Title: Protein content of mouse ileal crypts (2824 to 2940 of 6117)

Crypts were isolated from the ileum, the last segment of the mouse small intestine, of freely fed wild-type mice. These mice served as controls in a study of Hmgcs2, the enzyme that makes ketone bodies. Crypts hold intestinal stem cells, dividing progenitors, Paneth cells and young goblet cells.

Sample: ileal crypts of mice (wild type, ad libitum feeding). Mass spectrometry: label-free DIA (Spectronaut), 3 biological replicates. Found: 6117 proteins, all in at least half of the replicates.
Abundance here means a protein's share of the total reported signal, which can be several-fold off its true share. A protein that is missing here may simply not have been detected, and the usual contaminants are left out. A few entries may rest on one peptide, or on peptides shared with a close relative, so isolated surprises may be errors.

{"rank": 2824, "gene": "Pcbd2", "description": "Pterin-4-alpha-carbinolamine dehydratase 2", "share (ppm)": 43, "detected in": "3/3"}
{"rank": 2825, "gene": "Fmc1", "description": "Protein FMC1 homolog", "share (ppm)": 43, "detected in": "3/3"}
{"rank": 2826, "gene": "Spint2", "description": "Kunitz-type protease inhibitor 2", "share (ppm)": 43, "detected in": "3/3"}
{"rank": 2827, "gene": "Higd1a", "description": "HIG1 domain family member 1A, mitochondrial", "share (ppm)": 43, "detected in": "3/3"}
{"rank": 2828, "gene": "Gtpbp8", "description": "GTP-binding protein 8", "share (ppm)": 43, "detected in": "3/3"}
{"rank": 2829, "gene": "Luc7l3", "description": "Luc7-like protein 3", "share (ppm)": 43, "detected in": "3/3"}
{"rank": 2830, "gene": "Akt1s1", "description": "Proline-rich AKT1 substrate 1", "share (ppm)": 43, "detected in": "3/3"}
{"rank": 2831, "gene": "Aadac", "description": "Arylacetamide deacetylase", "share (ppm)": 43, "detected in": "3/3"}
{"rank": 2832, "gene": "Klc4", "description": "Kinesin light chain 4", "share (ppm)": 43, "detected in": "3/3"}
{"rank": 2833, "gene": "Chchd7", "description": "Coiled-coil-helix-coiled-coil-helix domain-containing protein 7", "share (ppm)": 43, "detected in": "3/3"}
{"rank": 2834, "gene": "Sowahb", "description": "Ankyrin repeat domain-containing protein SOWAHB", "share (ppm)": 43, "detected in": "3/3"}
{"rank": 2835, "gene": "Myo1e", "description": "Unconventional myosin-Ie", "share (ppm)": 43, "detected in": "3/3"}
{"rank": 2836, "gene": "Tmlhe", "description": "Trimethyllysine dioxygenase, mitochondrial", "share (ppm)": 43, "detected in": "3/3"}
{"rank": 2837, "gene": "Akt2", "description": "RAC-beta serine/threonine-protein kinase", "share (ppm)": 43, "detected in": "3/3"}
{"rank": 2838, "gene": "Rab19", "description": "Ras-related protein Rab-19", "share (ppm)": 43, "detected in": "3/3"}
{"rank": 2839, "gene": "Foxk1", "description": "Forkhead box protein K1", "share (ppm)": 43, "detected in": "3/3"}
{"rank": 2840, "gene": "Septin2", "description": "Septin-2", "share (ppm)": 43, "detected in": "3/3"}
{"rank": 2841, "gene": "Dcaf8", "description": "DDB1- and CUL4-associated factor 8", "share (ppm)": 43, "detected in": "3/3"}
{"rank": 2842, "gene": "Chtop", "description": "Chromatin target of PRMT1 protein", "share (ppm)": 43, "detected in": "3/3"}
{"rank": 2843, "gene": "Ythdf3", "description": "YTH domain-containing family protein 3", "share (ppm)": 43, "detected in": "3/3"}
{"rank": 2844, "gene": "Etv6", "description": "Transcription factor ETV6", "share (ppm)": 43, "detected in": "3/3"}
{"rank": 2845, "gene": "Pnn", "description": "Pinin", "share (ppm)": 43, "detected in": "3/3"}
{"rank": 2846, "gene": "Parp14", "description": "Protein mono-ADP-ribosyltransferase PARP14", "share (ppm)": 43, "detected in": "3/3"}
{"rank": 2847, "gene": "Ndufa5", "description": "NADH dehydrogenase [ubiquinone] 1 alpha subcomplex subunit 5", "share (ppm)": 43, "detected in": "3/3"}
{"rank": 2848, "gene": "Acnat1", "description": "Acyl-coenzyme A amino acid N-acyltransferase 1", "share (ppm)": 43, "detected in": "3/3"}
{"rank": 2849, "gene": "Kiaa1671", "description": "Uncharacterized protein KIAA1671", "share (ppm)": 43, "detected in": "3/3"}
{"rank": 2850, "gene": "Exosc4", "description": "Exosome complex component RRP41", "share (ppm)": 43, "detected in": "3/3"}
{"rank": 2851, "gene": "Nrm", "description": "Nurim", "share (ppm)": 43, "detected in": "3/3"}
{"rank": 2852, "gene": "Abcb10", "description": "ATP-binding cassette sub-family B member 10, mitochondrial", "share (ppm)": 43, "detected in": "3/3"}
{"rank": 2853, "gene": "Araf", "description": "Serine/threonine-protein kinase A-Raf", "share (ppm)": 43, "detected in": "3/3"}
{"rank": 2854, "gene": "Ndufaf3", "description": "NADH dehydrogenase [ubiquinone] 1 alpha subcomplex assembly factor 3", "share (ppm)": 43, "detected in": "3/3"}
{"rank": 2855, "gene": "Mcat", "description": "Malonyl-CoA-acyl carrier protein transacylase, mitochondrial", "share (ppm)": 43, "detected in": "3/3"}
{"rank": 2856, "gene": "Dag1", "description": "Dystroglycan 1", "share (ppm)": 43, "detected in": "3/3"}
{"rank": 2857, "gene": "Tomm7", "description": "Mitochondrial import receptor subunit TOM7 homolog", "share (ppm)": 43, "detected in": "3/3"}
{"rank": 2858, "gene": "Nlrp6", "description": "NACHT, LRR and PYD domains-containing protein 6", "share (ppm)": 43, "detected in": "3/3"}
{"rank": 2859, "gene": "Fbln1", "description": "Fibulin-1", "share (ppm)": 43, "detected in": "3/3"}
{"rank": 2860, "gene": "Gzmb", "description": "Granzyme B(G,H)", "share (ppm)": 43, "detected in": "3/3"}
{"rank": 2861, "gene": "Clmn", "description": "Calmin", "share (ppm)": 43, "detected in": "3/3"}
{"rank": 2862, "gene": "Gemin5", "description": "Gem-associated protein 5", "share (ppm)": 43, "detected in": "3/3"}
{"rank": 2863, "gene": "Brox", "description": "BRO1 domain-containing protein BROX", "share (ppm)": 43, "detected in": "3/3"}
{"rank": 2864, "gene": "Polr2d", "description": "DNA-directed RNA polymerase II subunit RPB4", "share (ppm)": 43, "detected in": "3/3"}
{"rank": 2865, "gene": "Chn1", "description": "N-chimaerin", "share (ppm)": 43, "detected in": "3/3"}
{"rank": 2866, "gene": "Sfxn2", "description": "Sideroflexin-2", "share (ppm)": 43, "detected in": "3/3"}
{"rank": 2867, "gene": "Ldlr", "description": "Low-density lipoprotein receptor", "share (ppm)": 43, "detected in": "3/3"}
{"rank": 2868, "gene": "Ints11", "description": "Integrator complex subunit 11", "share (ppm)": 43, "detected in": "3/3"}
{"rank": 2869, "gene": "Mrpl15", "description": "Large ribosomal subunit protein uL15m", "share (ppm)": 43, "detected in": "3/3"}
{"rank": 2870, "gene": "Nmi", "description": "N-myc-interactor", "share (ppm)": 42, "detected in": "3/3"}
{"rank": 2871, "gene": "Zyx", "description": "Zyxin", "share (ppm)": 42, "detected in": "3/3"}
{"rank": 2872, "gene": "Apoa4", "description": "Apolipoprotein A-IV", "share (ppm)": 42, "detected in": "3/3"}
{"rank": 2873, "gene": "Ptdss1", "description": "Phosphatidylserine synthase 1", "share (ppm)": 42, "detected in": "3/3"}
{"rank": 2874, "gene": "Rce1", "description": "CAAX prenyl protease 2", "share (ppm)": 42, "detected in": "3/3"}
{"rank": 2875, "gene": "Chmp2b", "description": "Charged multivesicular body protein 2b", "share (ppm)": 42, "detected in": "3/3"}
{"rank": 2876, "gene": "Trp53i11", "description": "Tumor protein p53-inducible protein 11", "share (ppm)": 42, "detected in": "3/3"}
{"rank": 2877, "gene": "Acox3", "description": "Peroxisomal acyl-coenzyme A oxidase 3", "share (ppm)": 42, "detected in": "3/3"}
{"rank": 2878, "gene": "Rangrf", "description": "Ran guanine nucleotide release factor", "share (ppm)": 42, "detected in": "3/3"}
{"rank": 2879, "gene": "Tradd", "description": "Tumor necrosis factor receptor type 1-associated DEATH domain protein", "share (ppm)": 42, "detected in": "3/3"}
{"rank": 2880, "gene": "Tsen54", "description": "tRNA-splicing endonuclease subunit Sen54", "share (ppm)": 42, "detected in": "2/3"}
{"rank": 2881, "gene": "Itpk1", "description": "Inositol-tetrakisphosphate 1-kinase", "share (ppm)": 42, "detected in": "3/3"}
{"rank": 2882, "gene": "Iscu", "description": "Iron-sulfur cluster assembly enzyme ISCU", "share (ppm)": 42, "detected in": "3/3"}
{"rank": 2883, "gene": "Emd", "description": "Emerin", "share (ppm)": 42, "detected in": "3/3"}
{"rank": 2884, "gene": "Ndufa11", "description": "NADH dehydrogenase [ubiquinone] 1 alpha subcomplex subunit 11", "share (ppm)": 42, "detected in": "3/3"}
{"rank": 2885, "gene": "Aldh5a1", "description": "Succinate-semialdehyde dehydrogenase, mitochondrial", "share (ppm)": 42, "detected in": "3/3"}
{"rank": 2886, "gene": "Sec24a", "description": "Protein transport protein Sec24A", "share (ppm)": 42, "detected in": "3/3"}
{"rank": 2887, "gene": "Ccz1", "description": "Vacuolar fusion protein CCZ1 homolog", "share (ppm)": 42, "detected in": "3/3"}
{"rank": 2888, "gene": "Rnaseh2b", "description": "Ribonuclease H2 subunit B", "share (ppm)": 42, "detected in": "3/3"}
{"rank": 2889, "gene": "Dnajc10", "description": "DnaJ homolog subfamily C member 10", "share (ppm)": 42, "detected in": "3/3"}
{"rank": 2890, "gene": "Nob1", "description": "RNA-binding protein NOB1", "share (ppm)": 42, "detected in": "3/3"}
{"rank": 2891, "gene": "Hmox2", "description": "Heme oxygenase 2", "share (ppm)": 42, "detected in": "3/3"}
{"rank": 2892, "gene": "Aldh1l2", "description": "Mitochondrial 10-formyltetrahydrofolate dehydrogenase", "share (ppm)": 42, "detected in": "3/3"}
{"rank": 2893, "gene": "Rrm1", "description": "Ribonucleoside-diphosphate reductase large subunit", "share (ppm)": 42, "detected in": "3/3"}
{"rank": 2894, "gene": "Trpm4", "description": "Transient receptor potential cation channel subfamily M member 4", "share (ppm)": 42, "detected in": "3/3"}
{"rank": 2895, "gene": "Polr2i", "description": "DNA-directed RNA polymerase II subunit RPB9", "share (ppm)": 42, "detected in": "3/3"}
{"rank": 2896, "gene": "Rbm7", "description": "RNA-binding protein 7", "share (ppm)": 42, "detected in": "3/3"}
{"rank": 2897, "gene": "Nlrp3", "description": "NACHT, LRR and PYD domains-containing protein 3", "share (ppm)": 42, "detected in": "3/3"}
{"rank": 2898, "gene": "Hspbp1", "description": "Hsp70-binding protein 1", "share (ppm)": 42, "detected in": "3/3"}
{"rank": 2899, "gene": "Sptlc1", "description": "Serine palmitoyltransferase 1", "share (ppm)": 42, "detected in": "3/3"}
{"rank": 2900, "gene": "Tsc22d1", "description": "TSC22 domain family protein 1", "share (ppm)": 42, "detected in": "3/3"}
{"rank": 2901, "gene": "Atp6ap2", "description": "Renin receptor", "share (ppm)": 42, "detected in": "3/3"}
{"rank": 2902, "gene": "Esyt2", "description": "Extended synaptotagmin-2", "share (ppm)": 42, "detected in": "3/3"}
{"rank": 2903, "gene": "Tmem222", "description": "Transmembrane protein 222", "share (ppm)": 42, "detected in": "3/3"}
{"rank": 2904, "gene": "Cdk9", "description": "Cyclin-dependent kinase 9", "share (ppm)": 42, "detected in": "3/3"}
{"rank": 2905, "gene": "Rnasel", "description": "2-5A-dependent ribonuclease", "share (ppm)": 42, "detected in": "3/3"}
{"rank": 2906, "gene": "Ankrd46", "description": "Ankyrin repeat domain-containing protein 46", "share (ppm)": 42, "detected in": "3/3"}
{"rank": 2907, "gene": "Swap70", "description": "Switch-associated protein 70", "share (ppm)": 41, "detected in": "3/3"}
{"rank": 2908, "gene": "Lgmn", "description": "Legumain", "share (ppm)": 41, "detected in": "3/3"}
{"rank": 2909, "gene": "Pigk", "description": "GPI-anchor transamidase", "share (ppm)": 41, "detected in": "3/3"}
{"rank": 2910, "gene": "Aacs", "description": "Acetoacetyl-CoA synthetase", "share (ppm)": 41, "detected in": "3/3"}
{"rank": 2911, "gene": "Ppp1r12a", "description": "Protein phosphatase 1 regulatory subunit 12A", "share (ppm)": 41, "detected in": "3/3"}
{"rank": 2912, "gene": "Cdc16", "description": "Cell division cycle protein 16 homolog", "share (ppm)": 41, "detected in": "3/3"}
{"rank": 2913, "gene": "Trappc4", "description": "Trafficking protein particle complex subunit 4", "share (ppm)": 41, "detected in": "3/3"}
{"rank": 2914, "gene": "Ints3", "description": "Integrator complex subunit 3", "share (ppm)": 41, "detected in": "3/3"}
{"rank": 2915, "gene": "Trim2", "description": "Tripartite motif-containing protein 2", "share (ppm)": 41, "detected in": "3/3"}
{"rank": 2916, "gene": "Slc1a4", "description": "Neutral amino acid transporter A", "share (ppm)": 41, "detected in": "3/3"}
{"rank": 2917, "gene": "Mrpl9", "description": "Large ribosomal subunit protein bL9m", "share (ppm)": 41, "detected in": "3/3"}
{"rank": 2918, "gene": "Ppil1", "description": "Peptidyl-prolyl cis-trans isomerase-like 1", "share (ppm)": 41, "detected in": "3/3"}
{"rank": 2919, "gene": "Mrps11", "description": "Small ribosomal subunit protein uS11m", "share (ppm)": 41, "detected in": "3/3"}
{"rank": 2920, "gene": "Btf3l4", "description": "Transcription factor BTF3 homolog 4", "share (ppm)": 41, "detected in": "3/3"}
{"rank": 2921, "gene": "Gstm2", "description": "Glutathione S-transferase Mu 2", "share (ppm)": 41, "detected in": "3/3"}
{"rank": 2922, "gene": "Ngly1", "description": "Peptide-N(4)-(N-acetyl-beta-glucosaminyl)asparagine amidase", "share (ppm)": 41, "detected in": "3/3"}
{"rank": 2923, "gene": "Rcn1", "description": "Reticulocalbin-1", "share (ppm)": 41, "detected in": "3/3"}
{"rank": 2924, "gene": "Eps15", "description": "Epidermal growth factor receptor substrate 15", "share (ppm)": 41, "detected in": "3/3"}
{"rank": 2925, "gene": "Jtb", "description": "Protein JTB", "share (ppm)": 41, "detected in": "3/3"}
{"rank": 2926, "gene": "Mtor", "description": "Serine/threonine-protein kinase mTOR", "share (ppm)": 41, "detected in": "3/3"}
{"rank": 2927, "gene": "Hsd17b2", "description": "Estradiol 17-beta-dehydrogenase 2", "share (ppm)": 41, "detected in": "3/3"}
{"rank": 2928, "gene": "Exosc6", "description": "Exosome complex component MTR3", "share (ppm)": 41, "detected in": "3/3"}
{"rank": 2929, "gene": "Nectin3", "description": "Nectin-3", "share (ppm)": 41, "detected in": "3/3"}
{"rank": 2930, "gene": "Nae1", "description": "NEDD8-activating enzyme E1 regulatory subunit", "share (ppm)": 41, "detected in": "3/3"}
{"rank": 2931, "gene": "Wrnip1", "description": "ATPase WRNIP1", "share (ppm)": 41, "detected in": "3/3"}
{"rank": 2932, "gene": "Cpq", "description": "Carboxypeptidase Q", "share (ppm)": 41, "detected in": "3/3"}
{"rank": 2933, "gene": "Hsd17b7", "description": "3-keto-steroid reductase/17-beta-hydroxysteroid dehydrogenase 7", "share (ppm)": 41, "detected in": "3/3"}
{"rank": 2934, "gene": "Fut8", "description": "Alpha-(1,6)-fucosyltransferase", "share (ppm)": 41, "detected in": "3/3"}
{"rank": 2935, "gene": "Ptprk", "description": "Receptor-type tyrosine-protein phosphatase kappa", "share (ppm)": 41, "detected in": "3/3"}
{"rank": 2936, "gene": "Mcur1", "description": "Mitochondrial calcium uniporter regulator 1", "share (ppm)": 41, "detected in": "3/3"}
{"rank": 2937, "gene": "Snx2", "description": "Sorting nexin-2", "share (ppm)": 41, "detected in": "3/3"}
{"rank": 2938, "gene": "Hars2", "description": "Histidine--tRNA ligase, mitochondrial", "share (ppm)": 41, "detected in": "3/3"}
{"rank": 2939, "gene": "Cul1", "description": "Cullin-1", "share (ppm)": 41, "detected in": "3/3"}
{"rank": 2940, "gene": "Lsm12", "description": "Protein LSM12", "share (ppm)": 41, "detected in": "3/3"}